Title: Hordeum vulgare S10_plectin domain-containing protein (A0A287MQ02)

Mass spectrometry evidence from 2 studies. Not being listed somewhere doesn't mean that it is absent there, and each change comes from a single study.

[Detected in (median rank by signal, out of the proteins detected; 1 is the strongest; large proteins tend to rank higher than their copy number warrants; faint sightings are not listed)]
  root: rank 160 of 1900 (1 study)
  shoot: rank 220 of 1800 (1 study)
  root tip: rank 1200 of 3900 (1 study)

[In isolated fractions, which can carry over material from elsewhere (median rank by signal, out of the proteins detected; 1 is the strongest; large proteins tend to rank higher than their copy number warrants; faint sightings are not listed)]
  root tip, chromosome-depleted fraction: rank 400 of 4200 (1 study)
  root tip, chromosomes: rank 500 of 3400 (1 study)